jmjd6 – Bifunctional arginine demethylase and lysyl-hydroxylase JMJD6 in Danio rerio

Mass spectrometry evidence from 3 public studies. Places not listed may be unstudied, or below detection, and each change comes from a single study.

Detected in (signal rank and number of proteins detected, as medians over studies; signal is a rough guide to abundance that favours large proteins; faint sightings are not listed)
- liver	#2700 of 5200 (1 study)
- larval trunk	#3400 of 6800 (1 study)
- PAC2 cells	#3800 of 6400 (1 study)